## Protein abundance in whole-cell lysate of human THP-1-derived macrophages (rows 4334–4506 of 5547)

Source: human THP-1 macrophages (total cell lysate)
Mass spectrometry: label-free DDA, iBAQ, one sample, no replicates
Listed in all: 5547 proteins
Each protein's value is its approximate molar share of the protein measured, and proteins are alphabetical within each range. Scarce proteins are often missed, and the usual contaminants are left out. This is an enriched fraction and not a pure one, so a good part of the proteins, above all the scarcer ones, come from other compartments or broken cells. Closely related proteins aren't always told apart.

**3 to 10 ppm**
Gene name	Description
ABCB10	ATP-binding cassette sub-family B member 10, mitochondrial
ACCS	1-aminocyclopropane-1-carboxylate synthase-like protein 1
AFAP1	Actin filament-associated protein 1
AGPAT4	1-acyl-sn-glycerol-3-phosphate acyltransferase delta
AK4	Adenylate kinase 4, mitochondrial
AKAP17A	A-kinase anchor protein 17A
AKR1C3	Aldo-keto reductase family 1 member C3
ALDH5A1	Succinate-semialdehyde dehydrogenase, mitochondrial
ALG11	GDP-Man:Man(3)GlcNAc(2)-PP-Dol alpha-1,2-mannosyltransferase
ANAPC2	Anaphase-promoting complex subunit 2
APP	Amyloid-beta precursor protein
AQR	RNA helicase aquarius
ARAF	Serine/threonine-protein kinase A-Raf
ARFGEF2	Brefeldin A-inhibited guanine nucleotide-exchange protein 2
ARHGEF10	Rho guanine nucleotide exchange factor 10
ATP9A	Probable phospholipid-transporting ATPase IIA
BAG5	BAG family molecular chaperone regulator 5
BIRC6	Dual E2 ubiquitin-conjugating enzyme/E3 ubiquitin-protein ligase BIRC6
BSCL2	Seipin
C1orf52	UPF0690 protein C1orf52
C2CD5	C2 domain-containing protein 5
CAPN7	Calpain-7
CARD8	Caspase recruitment domain-containing protein 8
CCDC12	Coiled-coil domain-containing protein 12
CCDC158	Coiled-coil domain-containing protein 158
CCDC51	Mitochondrial potassium channel
CCDC83	Coiled-coil domain-containing protein 83
CCNH	Cyclin-H
CDH2	Cadherin-2
CDK2AP1/CDK2AP2	Cyclin-dependent kinase 2-associated protein 1
CKS2	Cyclin-dependent kinases regulatory subunit 2
CNOT10	CCR4-NOT transcription complex subunit 10
COG4	Conserved oligomeric Golgi complex subunit 4
COMMD2	COMM domain-containing protein 2
COMMD8	COMM domain-containing protein 8
CSNK1G3/CSNK1G1/CSNK1G2	Casein kinase I isoform gamma-3
CTBS	Di-N-acetylchitobiase
CTH	Cystathionine gamma-lyase
CTU1	Cytoplasmic tRNA 2-thiolation protein 1
CYP27A1	Sterol 26-hydroxylase, mitochondrial
DCAF1	DDB1- and CUL4-associated factor 1
DGKA	Diacylglycerol kinase alpha
DNAJB14	DnaJ homolog subfamily B member 14
DNASE1L1	Deoxyribonuclease-1-like 1
DPCD	Protein DPCD
DST	Dystonin
DUS1L	tRNA-dihydrouridine(16/17) synthase [NAD(P)(+)]-like
DUS3L	tRNA-dihydrouridine(47) synthase [NAD(P)(+)]-like
ENOSF1	Mitochondrial enolase superfamily member 1
EPS8	Epidermal growth factor receptor kinase substrate 8
FBXO22	F-box only protein 22
FYCO1	FYVE and coiled-coil domain-containing protein 1
GAS7	Growth arrest-specific protein 7
GATAD2A	Transcriptional repressor p66-alpha
GBP1	Guanylate-binding protein 1
GLA	Alpha-galactosidase A
GNE	Bifunctional UDP-N-acetylglucosamine 2-epimerase/N-acetylmannosamine kinase
GTF3C3	General transcription factor 3C polypeptide 3
HEATR5B	HEAT repeat-containing protein 5B
HMG20A	High mobility group protein 20A
HPF1	Histone PARylation factor 1
ICAM3	Intercellular adhesion molecule 3
IFRD2	Interferon-related developmental regulator 2
IFT81	Intraflagellar transport protein 81 homolog
IL16	Pro-interleukin-16
INTS6	Integrator complex subunit 6
INTS7	Integrator complex subunit 7
IVNS1ABP	Influenza virus NS1A-binding protein
KIF2C	Kinesin-like protein KIF2C
KIFBP	KIF-binding protein
KLHL11	Kelch-like protein 11
LRBA	Lipopolysaccharide-responsive and beige-like anchor protein
LSG1	Large subunit GTPase 1 homolog
MACROD1	ADP-ribose glycohydrolase MACROD1
MAD1L1	Mitotic spindle assembly checkpoint protein MAD1
MALSU1	Mitochondrial assembly of ribosomal large subunit protein 1
MAP7D1	MAP7 domain-containing protein 1
MED4	Mediator of RNA polymerase II transcription subunit 4
MEF2C	Myocyte-specific enhancer factor 2C
METTL13	eEF1A lysine and N-terminal methyltransferase
MICAL2	[F-actin]-monooxygenase MICAL2
MILR1	Allergin-1
MLX	Max-like protein X
MSH6	DNA mismatch repair protein Msh6
MYCBP2	E3 ubiquitin-protein ligase MYCBP2
NAA30	N-alpha-acetyltransferase 30
NAGLU	Alpha-N-acetylglucosaminidase
NBAS	NBAS subunit of NRZ tethering complex
NCOA7	Nuclear receptor coactivator 7
NCOR2	Nuclear receptor corepressor 2
NES	Nestin
NET1	Neuroepithelial cell-transforming gene 1 protein
NOB1	RNA-binding protein NOB1
NOP14	Nucleolar protein 14
NPL	N-acetylneuraminate lyase
NRBF2	Nuclear receptor-binding factor 2
NVL	Nuclear valosin-containing protein-like
PACC1	Proton-activated chloride channel
PAFAH2	Platelet-activating factor acetylhydrolase 2, cytoplasmic
PARP12	Protein mono-ADP-ribosyltransferase PARP12
PEX13	Peroxisomal membrane protein PEX13
PHACTR2	Phosphatase and actin regulator 2
PIEZO1	Piezo-type mechanosensitive ion channel component 1
PIK3CB	Phosphatidylinositol 4,5-bisphosphate 3-kinase catalytic subunit beta isoform
PLAU	Urokinase-type plasminogen activator
PNISR	Arginine/serine-rich protein PNISR
POFUT2	GDP-fucose protein O-fucosyltransferase 2
PPM1L	Protein phosphatase 1L
PRC1	Protein regulator of cytokinesis 1
PRUNE1	Exopolyphosphatase PRUNE1
PSME4	Proteasome activator complex subunit 4
PXMP4	Peroxisomal membrane protein 4
RABGAP1	Rab GTPase-activating protein 1
RASA3	Ras GTPase-activating protein 3
RETSAT	All-trans-retinol 13,14-reductase
RIPOR1	Rho family-interacting cell polarization regulator 1
RLF	Zinc finger protein Rlf
RMND5A	E3 ubiquitin-protein transferase RMND5A
RNF31	E3 ubiquitin-protein ligase RNF31
RP1	Oxygen-regulated protein 1
RRM2B	Ribonucleoside-diphosphate reductase subunit M2 B
RSF1	Remodeling and spacing factor 1
S100A9	Protein S100-A9
SAMD9L	Sterile alpha motif domain-containing protein 9-like
SCAF11	Protein SCAF11
SHPK	Sedoheptulokinase
SLC11A2	Natural resistance-associated macrophage protein 2
SLC12A2	Solute carrier family 12 member 2
SLC15A4	Solute carrier family 15 member 4
SLC20A2	Sodium-dependent phosphate transporter 2
SLC25A4	ADP/ATP translocase 1
SLC25A40	Mitochondrial glutathione transporter SLC25A40
SLC30A5	Proton-coupled zinc antiporter SLC30A5
SLC30A6	Zinc transporter 6
SLC38A1	Sodium-coupled neutral amino acid symporter 1
SLC52A2	Solute carrier family 52, riboflavin transporter, member 2
SLC7A1	High affinity cationic amino acid transporter 1
SMARCB1	SWI/SNF-related matrix-associated actin-dependent regulator of chromatin subfamily B member 1
SMYD3	Histone-lysine N-methyltransferase SMYD3
SOAT1	Sterol O-acyltransferase 1
SOS1	Son of sevenless homolog 1
SPOUT1	28S rRNA (uridine-N(3))-methyltransferase
SPRY2	Protein sprouty homolog 2
STAT2	Signal transducer and activator of transcription 2
STXBP1	Syntaxin-binding protein 1
SUGP2	SURP and G-patch domain-containing protein 2
SUV39H1	Histone-lysine N-methyltransferase SUV39H1
SZT2	KICSTOR complex protein SZT2
TARBP2	RISC-loading complex subunit TARBP2
TELO2	Telomere length regulation protein TEL2 homolog
TMED8	Protein TMED8
TMEM201	Transmembrane protein 201
TMEM63B	Mechanosensitive cation channel TMEM63B
TMTC3	Protein O-mannosyl-transferase TMTC3
TOX4	TOX high mobility group box family member 4
TRADD	Tumor necrosis factor receptor type 1-associated DEATH domain protein
TRAPPC9	Trafficking protein particle complex subunit 9
TRIM56	E3 ubiquitin-protein ligase TRIM56
TTI1	TELO2-interacting protein 1 homolog
TVP23B/TVP23C	Golgi apparatus membrane protein TVP23 homolog B
UBR5	E3 ubiquitin-protein ligase UBR5
USP11	Ubiquitin carboxyl-terminal hydrolase 11
USP12	Ubiquitin carboxyl-terminal hydrolase 12
USP25	Ubiquitin carboxyl-terminal hydrolase 25
VPS41	Vacuolar protein sorting-associated protein 41 homolog
VPS8	Vacuolar protein sorting-associated protein 8 homolog
WAPL	Wings apart-like protein homolog
WDR44	WD repeat-containing protein 44
WDR46	WD repeat-containing protein 46
WDR74	WD repeat-containing protein 74
YES1	Tyrosine-protein kinase Yes
ZC3H11A	Zinc finger CCCH domain-containing protein 11A
ZFP36L2	mRNA decay activator protein ZFP36L2